Proteins of human carotid endarterectomy tissue, plaque and adjacent margins (rows 1–406 of 1624)

Carotid artery tissue was removed during endarterectomy from patients whose stroke-prone plaques had or had not caused symptoms. Each specimen was divided into the most diseased plaque zone and the less affected tissue at its margins. Whole tissue was pulverized and extracted for label-free proteomics, and all zones and patient groups are combined here.

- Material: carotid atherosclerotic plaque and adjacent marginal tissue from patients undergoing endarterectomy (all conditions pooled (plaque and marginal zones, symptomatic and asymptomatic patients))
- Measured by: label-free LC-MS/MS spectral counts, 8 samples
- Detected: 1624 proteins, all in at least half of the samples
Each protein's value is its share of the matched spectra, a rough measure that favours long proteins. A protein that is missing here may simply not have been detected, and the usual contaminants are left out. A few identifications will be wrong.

| gene | accession | name | amount (%) |
| --- | --- | --- | --- |
| FLNA | P21333 | Filamin-A | 1.8 |
| AHNAK | Q09666 | Neuroblast differentiation-associated protein AHNAK | 1.8 |
| VIM | P08670 | Vimentin | 1.3 |
| APOB | P04114 | Apolipoprotein B-100 | 1.3 |
| HBA1 | P69905 | Hemoglobin subunit alpha | 1.3 |
| ALB | P02768 | Albumin | 1.1 |
| HBB | P68871 | Hemoglobin subunit beta | 1.1 |
| ACTB | P60709 | Actin, cytoplasmic 1 | 0.92 |
| PLEC | Q15149 | Plectin | 0.9 |
| MYH11 | P35749 | Myosin-11 | 0.87 |
| TLN1 | Q9Y490 | Talin-1 | 0.83 |
| C3 | P01024 | Complement C3 | 0.79 |
| VCL | P18206 | Vinculin | 0.72 |
| MYH10 | P35580 | Myosin-10 | 0.71 |
| ACTN4 | O43707 | Alpha-actinin-4 | 0.68 |
| COL6A3 | P12111 | Collagen alpha-3(VI) chain | 0.59 |
| COL14A1 | Q05707 | Collagen alpha-1(XIV) chain | 0.57 |
| MYH9 | P35579 | Myosin-9 | 0.55 |
| ACTA2 | P62736 | Actin, aortic smooth muscle | 0.54 |
| A2M | P01023 | Alpha-2-macroglobulin | 0.53 |
| SPTAN1 | Q13813 | Spectrin alpha chain, non-erythrocytic 1 | 0.5 |
| COL12A1 | Q99715 | Collagen alpha-1(XII) chain | 0.49 |
| IQGAP1 | P46940 | Ras GTPase-activating-like protein IQGAP1 | 0.48 |
| DYNC1H1 | Q14204 | Cytoplasmic dynein 1 heavy chain 1 | 0.47 |
| TAGLN | Q01995 | Transgelin | 0.47 |
| SPTBN1 | Q01082 | Spectrin beta chain, non-erythrocytic 1 | 0.45 |
| FN1 | P02751 | Fibronectin | 0.43 |
| ACTN1 | P12814 | Alpha-actinin-1 | 0.43 |
| TPM2 | P07951 | Tropomyosin beta chain | 0.39 |
| LMNA | P02545 | Prelamin-A/C | 0.39 |
| APOA1 | P02647 | Apolipoprotein A-I | 0.38 |
| GAPDH | P04406 | Glyceraldehyde-3-phosphate dehydrogenase | 0.38 |
| SERPINA1 | P01009 | Alpha-1-antitrypsin | 0.37 |
| C4B | P0C0L5 | Complement C4-B | 0.36 |
| TNS1 | Q9HBL0 | Tensin-1 | 0.35 |
| CALD1 | Q05682 | Caldesmon | 0.33 |
| TF | P02787 | Serotransferrin | 0.32 |
| FGB | P02675 | Fibrinogen beta chain | 0.31 |
| HSPA1A | P0DMV8 | Heat shock 70 kDa protein 1A | 0.3 |
| CLTC | Q00610 | Clathrin heavy chain 1 | 0.3 |
| PKM | P14618 | Pyruvate kinase PKM | 0.3 |
| MSN | P26038 | Moesin | 0.3 |
| PLS3 | P13797 | Plastin-3 | 0.29 |
| ENO1 | P06733 | Alpha-enolase | 0.29 |
| ANXA2 | P07355 | Annexin A2 | 0.29 |
| ANXA6 | P08133 | Annexin A6 | 0.29 |
| FGA | P02671 | Fibrinogen alpha chain | 0.29 |
| P0DOX5 | P0DOX5 | Immunoglobulin gamma-1 heavy chain | 0.29 |
| HSPG2 | P98160 | Basement membrane-specific heparan sulfate proteoglycan core protein | 0.29 |
| VCAN | P13611 | Versican core protein | 0.29 |
| HSP90B1 | P14625 | Endoplasmin | 0.28 |
| GSN | P06396 | Gelsolin | 0.28 |
| MYOF | Q9NZM1 | Myoferlin | 0.28 |
| CA1 | P00915 | Carbonic anhydrase 1 | 0.27 |
| CNN1 | P51911 | Calponin-1 | 0.27 |
| LRP1 | Q07954 | Prolow-density lipoprotein receptor-related protein 1 | 0.26 |
| P0DOX7 | P0DOX7 | Immunoglobulin kappa light chain | 0.26 |
| TUBB | P07437 | Tubulin beta chain | 0.26 |
| ATP5F1B | P06576 | ATP synthase F(1) complex subunit beta, mitochondrial | 0.26 |
| PGK1 | P00558 | Phosphoglycerate kinase 1 | 0.26 |
| C5 | P01031 | Complement C5 | 0.25 |
| MAP1B | P46821 | Microtubule-associated protein 1B | 0.25 |
| HSPA5 | P11021 | Endoplasmic reticulum chaperone BiP | 0.25 |
| APOA4 | P06727 | Apolipoprotein A-IV | 0.25 |
| FLNC | Q14315 | Filamin-C | 0.25 |
| DPYSL3 | Q14195 | Dihydropyrimidinase-related protein 3 | 0.24 |
| TUBA1B | P68363 | Tubulin alpha-1B chain | 0.24 |
| POSTN | Q15063 | Periostin | 0.24 |
| HSPA8 | P11142 | Heat shock cognate 71 kDa protein | 0.24 |
| APOE | P02649 | Apolipoprotein E | 0.23 |
| SORBS1 | Q9BX66 | Sorbin and SH3 domain-containing protein 1 | 0.23 |
| HSP90AA1 | P07900 | Heat shock protein HSP 90-alpha | 0.23 |
| AEBP1 | Q8IUX7 | Adipocyte enhancer-binding protein 1 | 0.22 |
| HSPB1 | P04792 | Heat shock protein beta-1 | 0.22 |
| HP | P00738 | Haptoglobin | 0.22 |
| P4HB | P07237 | Protein disulfide-isomerase | 0.21 |
| PDIA3 | P30101 | Protein disulfide-isomerase A3 | 0.21 |
| EHD2 | Q9NZN4 | EH domain-containing protein 2 | 0.21 |
| CP | P00450 | Ceruloplasmin | 0.21 |
| TNC | P24821 | Tenascin | 0.21 |
| TAGLN2 | P37802 | Transgelin-2 | 0.2 |
| MYL9 | P24844 | Myosin regulatory light polypeptide 9 | 0.2 |
| CTSD | P07339 | Cathepsin D | 0.2 |
| ANXA5 | P08758 | Annexin A5 | 0.2 |
| MYLK | Q15746 | Myosin light chain kinase, smooth muscle | 0.2 |
| UBA1 | P22314 | Ubiquitin-like modifier-activating enzyme 1 | 0.2 |
| ALDOA | P04075 | Fructose-bisphosphate aldolase A | 0.2 |
| CLU | P10909 | Clusterin | 0.19 |
| PRELP | P51888 | Prolargin | 0.19 |
| EEF2 | P13639 | Elongation factor 2 | 0.19 |
| SPTA1 | P02549 | Spectrin alpha chain, erythrocytic 1 | 0.19 |
| DPYSL2 | Q16555 | Dihydropyrimidinase-related protein 2 | 0.19 |
| FGG | P02679 | Fibrinogen gamma chain | 0.19 |
| IGHG2 | P01859 | Immunoglobulin heavy constant gamma 2 | 0.19 |
| VCP | P55072 | Transitional endoplasmic reticulum ATPase | 0.19 |
| PYGB | P11216 | Glycogen phosphorylase, brain form | 0.18 |
| ANXA1 | P04083 | Annexin A1 | 0.18 |
| MFGE8 | Q08431 | Lactadherin | 0.18 |
| ATP1A1 | P05023 | Sodium/potassium-transporting ATPase subunit alpha-1 | 0.18 |
| COL18A1 | P39060 | Collagen alpha-1(XVIII) chain | 0.18 |
| MAP4 | P27816 | Microtubule-associated protein 4 | 0.18 |
| WDR1 | O75083 | WD repeat-containing protein 1 | 0.17 |
| DMD | P11532 | Dystrophin | 0.17 |
| HADHA | P40939 | Trifunctional enzyme subunit alpha, mitochondrial | 0.17 |
| CALR | P27797 | Calreticulin | 0.17 |
| GDI2 | P50395 | Rab GDP dissociation inhibitor beta | 0.17 |
| KTN1 | Q86UP2 | Kinectin | 0.17 |
| ATP5F1A | P25705 | ATP synthase F(1) complex subunit alpha, mitochondrial | 0.17 |
| ITIH4 | Q14624 | Inter-alpha-trypsin inhibitor heavy chain H4 | 0.17 |
| CKAP4 | Q07065 | Cytoskeleton-associated protein 4 | 0.16 |
| TPI1 | P60174 | Triosephosphate isomerase | 0.16 |
| GSTP1 | P09211 | Glutathione S-transferase P | 0.16 |
| HPX | P02790 | Hemopexin | 0.16 |
| CAVIN1 | Q6NZI2 | Caveolae-associated protein 1 | 0.16 |
| LPP | Q93052 | Lipoma-preferred partner | 0.16 |
| PGM5 | Q15124 | Phosphoglucomutase-like protein 5 | 0.16 |
| BGN | P21810 | Biglycan | 0.16 |
| SERPINC1 | P01008 | Antithrombin-III | 0.16 |
| RPN1 | P04843 | Dolichyl-diphosphooligosaccharide--protein glycosyltransferase subunit 1 | 0.16 |
| PGM1 | P36871 | Phosphoglucomutase-1 | 0.16 |
| CANX | P27824 | Calnexin | 0.15 |
| YWHAE | P62258 | 14-3-3 protein epsilon | 0.15 |
| CFH | P08603 | Complement factor H | 0.15 |
| ITGA1 | P56199 | Integrin alpha-1 | 0.15 |
| TKT | P29401 | Transketolase | 0.15 |
| ANXA4 | P09525 | Annexin A4 | 0.15 |
| FERMT2 | Q96AC1 | Fermitin family homolog 2 | 0.15 |
| PDCD6IP | Q8WUM4 | Programmed cell death 6-interacting protein | 0.15 |
| CAP1 | Q01518 | Adenylyl cyclase-associated protein 1 | 0.15 |
| ALDH2 | P05091 | Aldehyde dehydrogenase, mitochondrial | 0.15 |
| ITGB1 | P05556 | Integrin beta-1 | 0.15 |
| AOC3 | Q16853 | Amine oxidase [copper-containing] 3 | 0.15 |
| IGHM | P01871 | Immunoglobulin heavy constant mu | 0.15 |
| NIBAN1 | Q9BZQ8 | Protein Niban 1 | 0.15 |
| PRDX1 | Q06830 | Peroxiredoxin-1 | 0.15 |
| CSPG4 | Q6UVK1 | Chondroitin sulfate proteoglycan 4 | 0.15 |
| LUM | P51884 | Lumican | 0.14 |
| MVP | Q14764 | Major vault protein | 0.14 |
| EEF1A1 | P68104 | Elongation factor 1-alpha 1 | 0.14 |
| GPI | P06744 | Glucose-6-phosphate isomerase | 0.14 |
| ITGAV | P06756 | Integrin alpha-V | 0.14 |
| ACO2 | Q99798 | Aconitate hydratase, mitochondrial | 0.14 |
| TPM1 | P09493 | Tropomyosin alpha-1 chain | 0.14 |
| CAT | P04040 | Catalase | 0.14 |
| UTRN | P46939 | Utrophin | 0.14 |
| SLC4A1 | P02730 | Band 3 anion transport protein | 0.14 |
| PALLD | Q8WX93 | Palladin | 0.14 |
| ILK | Q13418 | Scaffold protein ILK | 0.13 |
| CYB5R3 | P00387 | NADH-cytochrome b5 reductase 3 | 0.13 |
| PFN1 | P07737 | Profilin-1 | 0.13 |
| PPIA | P62937 | Peptidyl-prolyl cis-trans isomerase A | 0.13 |
| ADH1B | P00325 | All-trans-retinol dehydrogenase [NAD(+)] ADH1B | 0.13 |
| HSPD1 | P10809 | 60 kDa heat shock protein, mitochondrial | 0.13 |
| SELENBP1 | Q13228 | Methanethiol oxidase | 0.13 |
| CCT5 | P48643 | T-complex protein 1 subunit epsilon | 0.13 |
| PRDX6 | P30041 | Peroxiredoxin-6 | 0.13 |
| HK1 | P19367 | Hexokinase-1 | 0.13 |
| MCAM | P43121 | Cell surface glycoprotein MUC18 | 0.13 |
| LDHA | P00338 | L-lactate dehydrogenase A chain | 0.13 |
| PTGIS | Q16647 | Prostacyclin synthase | 0.13 |
| TPM4 | P67936 | Tropomyosin alpha-4 chain | 0.13 |
| PDIA4 | P13667 | Protein disulfide-isomerase A4 | 0.13 |
| EHD3 | Q9NZN3 | EH domain-containing protein 3 | 0.13 |
| AP2B1 | P63010 | AP-2 complex subunit beta | 0.12 |
| LAP3 | P28838 | Cytosol aminopeptidase | 0.12 |
| FLNB | O75369 | Filamin-B | 0.12 |
| HSPA9 | P38646 | Stress-70 protein, mitochondrial | 0.12 |
| ITIH2 | P19823 | Inter-alpha-trypsin inhibitor heavy chain H2 | 0.12 |
| SORBS2 | O94875 | Sorbin and SH3 domain-containing protein 2 | 0.12 |
| THBS1 | P07996 | Thrombospondin-1 | 0.12 |
| GANAB | Q14697 | Neutral alpha-glucosidase AB | 0.12 |
| CDH13 | P55290 | Cadherin-13 | 0.12 |
| C9 | P02748 | Complement component C9 | 0.12 |
| SERPINA3 | P01011 | Alpha-1-antichymotrypsin | 0.12 |
| MYL6 | P60660 | Myosin light polypeptide 6 | 0.12 |
| LMCD1 | Q9NZU5 | LIM and cysteine-rich domains protein 1 | 0.12 |
| SVIL | O95425 | Supervillin | 0.12 |
| ORM1 | P02763 | Alpha-1-acid glycoprotein 1 | 0.12 |
| CCT8 | P50990 | T-complex protein 1 subunit theta | 0.12 |
| CAND1 | Q86VP6 | Cullin-associated NEDD8-dissociated protein 1 | 0.12 |
| THBS2 | P35442 | Thrombospondin-2 | 0.12 |
| NEXN | Q0ZGT2 | Nexilin | 0.12 |
| VTN | P04004 | Vitronectin | 0.11 |
| SPTB | P11277 | Spectrin beta chain, erythrocytic | 0.11 |
| MTHFD1 | P11586 | C-1-tetrahydrofolate synthase, cytoplasmic | 0.11 |
| PDLIM7 | Q9NR12 | PDZ and LIM domain protein 7 | 0.11 |
| HBD | P02042 | Hemoglobin subunit delta | 0.11 |
| CLIC4 | Q9Y696 | Chloride intracellular channel protein 4 | 0.11 |
| LGALS3BP | Q08380 | Galectin-3-binding protein | 0.11 |
| ARHGAP1 | Q07960 | Rho GTPase-activating protein 1 | 0.11 |
| SEPTIN7 | Q16181 | Septin-7 | 0.11 |
| PDLIM1 | O00151 | PDZ and LIM domain protein 1 | 0.11 |
| CFB | P00751 | Complement factor B | 0.11 |
| HSP90AB1 | P08238 | Heat shock protein HSP 90-beta | 0.11 |
| CALM1 | P0DP23 | Calmodulin-1 | 0.11 |
| RAB11B | Q15907 | Ras-related protein Rab-11B | 0.11 |
| SERPINF1 | P36955 | Pigment epithelium-derived factor | 0.11 |
| HNRNPK | P61978 | Heterogeneous nuclear ribonucleoprotein K | 0.11 |
| YWHAZ | P63104 | 14-3-3 protein zeta/delta | 0.11 |
| ALDH1B1 | P30837 | Aldehyde dehydrogenase X, mitochondrial | 0.11 |
| CES1 | P23141 | Liver carboxylesterase 1 | 0.11 |
| ARPC2 | O15144 | Actin-related protein 2/3 complex subunit 2 | 0.11 |
| CBR1 | P16152 | Carbonyl reductase [NADPH] 1 | 0.11 |
| COL6A1 | P12109 | Collagen alpha-1(VI) chain | 0.11 |
| STIP1 | P31948 | Stress-induced-phosphoprotein 1 | 0.11 |
| PEBP1 | P30086 | Phosphatidylethanolamine-binding protein 1 | 0.11 |
| DCTN1 | Q14203 | Dynactin subunit 1 | 0.1 |
| TTR | P02766 | Transthyretin | 0.1 |
| SMTN | P53814 | Smoothelin | 0.1 |
| PARVA | Q9NVD7 | Alpha-parvin | 0.1 |
| HADHB | P55084 | Trifunctional enzyme subunit beta, mitochondrial | 0.1 |
| RSU1 | Q15404 | Ras suppressor protein 1 | 0.1 |
| PDLIM5 | Q96HC4 | PDZ and LIM domain protein 5 | 0.1 |
| PRKG1 | Q13976 | cGMP-dependent protein kinase 1 | 0.1 |
| OGN | P20774 | Mimecan | 0.1 |
| SEPTIN2 | Q15019 | Septin-2 | 0.1 |
| SERPINH1 | P50454 | Serpin H1 | 0.1 |
| ACTR3 | P61158 | Actin-related protein 3 | 0.1 |
| IDH1 | O75874 | Isocitrate dehydrogenase [NADP] cytoplasmic | 0.1 |
| SYNPO2 | Q9UMS6 | Synaptopodin-2 | 0.1 |
| TGFBI | Q15582 | Transforming growth factor-beta-induced protein ig-h3 | 0.1 |
| ATL3 | Q6DD88 | Atlastin-3 | 0.1 |
| CCT2 | P78371 | T-complex protein 1 subunit beta | 0.1 |
| GNAI2 | P04899 | Guanine nucleotide-binding protein G(i) subunit alpha-2 | 0.1 |
| CALU | O43852 | Calumenin | 0.1 |
| CNN3 | Q15417 | Calponin-3 | 0.099 |
| EHD4 | Q9H223 | EH domain-containing protein 4 | 0.098 |
| LCP1 | P13796 | Plastin-2 | 0.097 |
| PLTP | P55058 | Phospholipid transfer protein | 0.097 |
| APCS | P02743 | Serum amyloid P-component | 0.095 |
| CA2 | P00918 | Carbonic anhydrase 2 | 0.095 |
| HNRNPA2B1 | P22626 | Heterogeneous nuclear ribonucleoproteins A2/B1 | 0.095 |
| RRAS | P10301 | Ras-related protein R-Ras | 0.095 |
| ALDH1A1 | P00352 | Aldehyde dehydrogenase 1A1 | 0.095 |
| PPP2R1A | P30153 | Serine/threonine-protein phosphatase 2A 65 kDa regulatory subunit A alpha isoform | 0.094 |
| ITIH1 | P19827 | Inter-alpha-trypsin inhibitor heavy chain H1 | 0.094 |
| TALDO1 | P37837 | Transaldolase | 0.094 |
| LMOD1 | P29536 | Leiomodin-1 | 0.093 |
| LGALS1 | P09382 | Galectin-1 | 0.093 |
| C1S | P09871 | Complement C1s subcomponent | 0.093 |
| PPP1R12A | O14974 | Protein phosphatase 1 regulatory subunit 12A | 0.092 |
| CAPN2 | P17655 | Calpain-2 catalytic subunit | 0.092 |
| UGP2 | Q16851 | UTP--glucose-1-phosphate uridylyltransferase | 0.091 |
| ACTR2 | P61160 | Actin-related protein 2 | 0.091 |
| CCT6A | P40227 | T-complex protein 1 subunit zeta | 0.09 |
| EEA1 | Q15075 | Early endosome antigen 1 | 0.09 |
| HRG | P04196 | Histidine-rich glycoprotein | 0.09 |
| MYO1C | O00159 | Unconventional myosin-Ic | 0.089 |
| UBC | P0CG48 | Polyubiquitin-C | 0.089 |
| YWHAB | P31946 | 14-3-3 protein beta/alpha | 0.089 |
| ANXA11 | P50995 | Annexin A11 | 0.089 |
| P0DOX8 | P0DOX8 | Immunoglobulin lambda-1 light chain | 0.089 |
| SERPING1 | P05155 | Plasma protease C1 inhibitor | 0.089 |
| PLIN3 | O60664 | Perilipin-3 | 0.088 |
| ATP2A2 | P16615 | Sarcoplasmic/endoplasmic reticulum calcium ATPase 2 | 0.088 |
| LASP1 | Q14847 | LIM and SH3 domain protein 1 | 0.088 |
| PSME1 | Q06323 | Proteasome activator complex subunit 1 | 0.088 |
| SOD2 | P04179 | Superoxide dismutase [Mn], mitochondrial | 0.087 |
| COL6A2 | P12110 | Collagen alpha-2(VI) chain | 0.087 |
| CFL1 | P23528 | Cofilin-1 | 0.087 |
| BLVRB | P30043 | Flavin reductase (NADPH) | 0.087 |
| LTA4H | P09960 | Leukotriene A-4 hydrolase | 0.087 |
| EEF1G | P26641 | Elongation factor 1-gamma | 0.087 |
| TES | Q9UGI8 | Testin | 0.086 |
| MYO1D | O94832 | Unconventional myosin-Id | 0.086 |
| MAPK1 | P28482 | Mitogen-activated protein kinase 1 | 0.085 |
| XRCC6 | P12956 | X-ray repair cross-complementing protein 6 | 0.085 |
| SEPTIN11 | Q9NVA2 | Septin-11 | 0.085 |
| KIF5B | P33176 | Kinesin-1 heavy chain | 0.085 |
| MAOB | P27338 | Amine oxidase [flavin-containing] B | 0.085 |
| LTBP2 | Q14767 | Latent-transforming growth factor beta-binding protein 2 | 0.085 |
| ZYX | Q15942 | Zyxin | 0.085 |
| AKR1A1 | P14550 | Aldo-keto reductase family 1 member A1 | 0.085 |
| NPEPPS | P55786 | Puromycin-sensitive aminopeptidase | 0.085 |
| GLUD1 | P00367 | Glutamate dehydrogenase 1, mitochondrial | 0.085 |
| TWF2 | Q6IBS0 | Twinfilin-2 | 0.085 |
| RAB1A | P62820 | Ras-related protein Rab-1A | 0.084 |
| CAPN1 | P07384 | Calpain-1 catalytic subunit | 0.084 |
| PPIB | P23284 | Peptidyl-prolyl cis-trans isomerase B | 0.084 |
| F13A1 | P00488 | Coagulation factor XIII A chain | 0.084 |
| SNX2 | O60749 | Sorting nexin-2 | 0.083 |
| ATIC | P31939 | Bifunctional purine biosynthesis protein ATIC | 0.083 |
| RAB7A | P51149 | Ras-related protein Rab-7a | 0.083 |
| IGHA1 | P01876 | Immunoglobulin heavy constant alpha 1 | 0.083 |
| PHB1 | P35232 | Prohibitin 1 | 0.082 |
| SLC25A4 | P12235 | ADP/ATP translocase 1 | 0.082 |
| ITGA8 | P53708 | Integrin alpha-8 | 0.082 |
| ANK1 | P16157 | Ankyrin-1 | 0.081 |
| S100A9 | P06702 | Protein S100-A9 | 0.081 |
| NUCB1 | Q02818 | Nucleobindin-1 | 0.081 |
| CNDP2 | Q96KP4 | Cytosolic non-specific dipeptidase | 0.081 |
| GSTM2 | P28161 | Glutathione S-transferase Mu 2 | 0.08 |
| GSTO1 | P78417 | Glutathione S-transferase omega-1 | 0.08 |
| LDHB | P07195 | L-lactate dehydrogenase B chain | 0.08 |
| ESYT1 | Q9BSJ8 | Extended synaptotagmin-1 | 0.08 |
| XRCC5 | P13010 | X-ray repair cross-complementing protein 5 | 0.08 |
| ENO2 | P09104 | Gamma-enolase | 0.08 |
| A1BG | P04217 | Alpha-1B-glycoprotein | 0.08 |
| CSRP1 | P21291 | Cysteine and glycine-rich protein 1 | 0.079 |
| SYNCRIP | O60506 | Heterogeneous nuclear ribonucleoprotein Q | 0.079 |
| SOD3 | P08294 | Extracellular superoxide dismutase [Cu-Zn] | 0.079 |
| CTTN | Q14247 | Src substrate cortactin | 0.078 |
| SOD1 | P00441 | Superoxide dismutase [Cu-Zn] | 0.078 |
| VPS35 | Q96QK1 | Vacuolar protein sorting-associated protein 35 | 0.078 |
| PRKCSH | P14314 | Glucosidase 2 subunit beta | 0.078 |
| CTSB | P07858 | Cathepsin B | 0.077 |
| ANPEP | P15144 | Aminopeptidase N | 0.077 |
| NCL | P19338 | Nucleolin | 0.077 |
| IGLC2 | P0DOY2 | Immunoglobulin lambda constant 2 | 0.077 |
| HBG1 | P69891 | Hemoglobin subunit gamma-1 | 0.076 |
| G6PD | P11413 | Glucose-6-phosphate 1-dehydrogenase | 0.076 |
| CACNA2D1 | P54289 | Voltage-dependent calcium channel subunit alpha-2/delta-1 | 0.076 |
| SSB | P05455 | Lupus La protein | 0.076 |
| RPS3 | P23396 | Small ribosomal subunit protein uS3 | 0.076 |
| SFXN3 | Q9BWM7 | Sideroflexin-3 | 0.076 |
| CPXM2 | Q8N436 | Inactive carboxypeptidase-like protein X2 | 0.076 |
| PRKAR2A | P13861 | cAMP-dependent protein kinase type II-alpha regulatory subunit | 0.076 |
| PDIA6 | Q15084 | Protein disulfide-isomerase A6 | 0.075 |
| HMCN1 | Q96RW7 | Hemicentin-1 | 0.075 |
| CCT4 | P50991 | T-complex protein 1 subunit delta | 0.075 |
| PCBP1 | Q15365 | Poly(rC)-binding protein 1 | 0.075 |
| CAPG | P40121 | Macrophage-capping protein | 0.074 |
| AHCY | P23526 | Adenosylhomocysteinase | 0.074 |
| KNG1 | P01042 | Kininogen-1 | 0.074 |
| AK1 | P00568 | Adenylate kinase isoenzyme 1 | 0.074 |
| CCT3 | P49368 | T-complex protein 1 subunit gamma | 0.073 |
| DCTN2 | Q13561 | Dynactin subunit 2 | 0.073 |
| TMEM43 | Q9BTV4 | Transmembrane protein 43 | 0.072 |
| PYGL | P06737 | Glycogen phosphorylase, liver form | 0.072 |
| CD109 | Q6YHK3 | CD109 antigen | 0.072 |
| MDH2 | P40926 | Malate dehydrogenase, mitochondrial | 0.072 |
| PGAM1 | P18669 | Phosphoglycerate mutase 1 | 0.072 |
| SERPIND1 | P05546 | Heparin cofactor 2 | 0.072 |
| TUFM | P49411 | Elongation factor Tu, mitochondrial | 0.072 |
| PDLIM3 | Q53GG5 | PDZ and LIM domain protein 3 | 0.072 |
| C2 | P06681 | Complement C2 | 0.072 |
| CRYAB | P02511 | Alpha-crystallin B chain | 0.072 |
| EEF1D | P29692 | Elongation factor 1-delta | 0.071 |
| PRDX2 | P32119 | Peroxiredoxin-2 | 0.071 |
| CLIC1 | O00299 | Chloride intracellular channel protein 1 | 0.071 |
| NME2 | P22392 | Nucleoside diphosphate kinase B | 0.071 |
| HYOU1 | Q9Y4L1 | Hypoxia up-regulated protein 1 | 0.07 |
| ALDH7A1 | P49419 | Alpha-aminoadipic semialdehyde dehydrogenase | 0.07 |
| IGHG4 | P01861 | Immunoglobulin heavy constant gamma 4 | 0.07 |
| FBLN1 | P23142 | Fibulin-1 | 0.07 |
| EHD1 | Q9H4M9 | EH domain-containing protein 1 | 0.07 |
| DBNL | Q9UJU6 | Drebrin-like protein | 0.07 |
| PABPC1 | P11940 | Polyadenylate-binding protein 1 | 0.07 |
| ACO1 | P21399 | Cytoplasmic aconitate hydratase | 0.07 |
| C1R | P00736 | Complement C1r subcomponent | 0.07 |
| EFEMP1 | Q12805 | EGF-containing fibulin-like extracellular matrix protein 1 | 0.07 |
| CAPZA2 | P47755 | F-actin-capping protein subunit alpha-2 | 0.07 |
| IMMT | Q16891 | MICOS complex subunit MIC60 | 0.07 |
| P0DOX2 | P0DOX2 | Immunoglobulin alpha-2 heavy chain | 0.07 |
| IDH2 | P48735 | Isocitrate dehydrogenase [NADP], mitochondrial | 0.069 |
| MDH1 | P40925 | Malate dehydrogenase, cytoplasmic | 0.069 |
| USP5 | P45974 | Ubiquitin carboxyl-terminal hydrolase 5 | 0.069 |
| SLMAP | Q14BN4 | Sarcolemmal membrane-associated protein | 0.069 |
| VAT1 | Q99536 | Synaptic vesicle membrane protein VAT-1 homolog | 0.069 |
| FERMT3 | Q86UX7 | Fermitin family homolog 3 | 0.069 |
| CORO1C | Q9ULV4 | Coronin-1C | 0.069 |
| PSMD11 | O00231 | 26S proteasome non-ATPase regulatory subunit 11 | 0.069 |
| UGDH | O60701 | UDP-glucose 6-dehydrogenase | 0.069 |
| ADH5 | P11766 | Alcohol dehydrogenase class-3 | 0.068 |
| PSMA1 | P25786 | Proteasome subunit alpha type-1 | 0.068 |
| PPA1 | Q15181 | Inorganic pyrophosphatase | 0.068 |
| HSPA4 | P34932 | Heat shock 70 kDa protein 4 | 0.068 |
| TPD52L2 | O43399 | Tumor protein D54 | 0.067 |
| TXNDC5 | Q8NBS9 | Thioredoxin domain-containing protein 5 | 0.067 |
| CNN2 | Q99439 | Calponin-2 | 0.067 |
| PTBP1 | P26599 | Polypyrimidine tract-binding protein 1 | 0.067 |
| KRT8 | P05787 | Keratin, type II cytoskeletal 8 | 0.067 |
| DDX1 | Q92499 | ATP-dependent RNA helicase DDX1 | 0.067 |
| HEXB | P07686 | Beta-hexosaminidase subunit beta | 0.067 |
| TNXB | P22105 | Tenascin-X | 0.066 |
| SQOR | Q9Y6N5 | Sulfide:quinone oxidoreductase, mitochondrial | 0.066 |
| CRYZ | Q08257 | Quinone oxidoreductase | 0.066 |
| EIF4A2 | Q14240 | Eukaryotic initiation factor 4A-II | 0.066 |
| SYNM | O15061 | Synemin | 0.066 |
| PLG | P00747 | Plasminogen | 0.066 |
| HSPB6 | O14558 | Heat shock protein beta-6 | 0.065 |
| GC | P02774 | Vitamin D-binding protein | 0.065 |
| VASP | P50552 | Vasodilator-stimulated phosphoprotein | 0.065 |
| PRDX3 | P30048 | Thioredoxin-dependent peroxide reductase, mitochondrial | 0.065 |
| ALDOC | P09972 | Fructose-bisphosphate aldolase C | 0.065 |
| S100A4 | P26447 | Protein S100-A4 | 0.065 |
| RPL6 | Q02878 | Large ribosomal subunit protein eL6 | 0.065 |
| C7 | P10643 | Complement component C7 | 0.065 |
| PSMC3 | P17980 | 26S proteasome regulatory subunit 6A | 0.064 |
| OGDH | Q02218 | 2-oxoglutarate dehydrogenase complex component E1 | 0.064 |
| PON1 | P27169 | Serum paraoxonase/arylesterase 1 | 0.064 |
| F2 | P00734 | Prothrombin | 0.064 |
| AZGP1 | P25311 | Zinc-alpha-2-glycoprotein | 0.063 |
| CLEC3B | P05452 | Tetranectin | 0.063 |
| ATP5PD | O75947 | ATP synthase peripheral stalk subunit d, mitochondrial | 0.063 |
| ASPH | Q12797 | Aspartyl/asparaginyl beta-hydroxylase | 0.063 |
| KPNB1 | Q14974 | Importin subunit beta-1 | 0.063 |
| TYMP | P19971 | Thymidine phosphorylase | 0.062 |
| BCAP31 | P51572 | B-cell receptor-associated protein 31 | 0.062 |
| H4C1 | P62805 | Histone H4 | 0.062 |
| ESD | P10768 | S-formylglutathione hydrolase | 0.062 |
| FTH1 | P02794 | Ferritin heavy chain | 0.062 |
| PSMA7 | O14818 | Proteasome subunit alpha type-7 | 0.062 |
| CSRP2 | Q16527 | Cysteine and glycine-rich protein 2 | 0.062 |
| GDI1 | P31150 | Rab GDP dissociation inhibitor alpha | 0.062 |
| APOD | P05090 | Apolipoprotein D | 0.061 |

The most abundant proteins include smooth muscle contractile and cytoskeletal components such as smooth muscle myosin (MYH11), smooth muscle actin (ACTA2), transgelin and caldesmon, along with extracellular matrix proteins such as collagens VI, XII and XIV, versican and perlecan. Apolipoprotein B-100 ranks near the top, as expected for lipid-laden plaque. Hemoglobin, albumin, fibrinogen and complement reflect blood and plasma trapped in the vessel wall and plaque, so they come largely from the circulation rather than from resident cells. Values are each protein's share of total spectral counts, not absolute amounts. The 8 samples come from fewer patients, with plaque and marginal zones taken from the same specimens.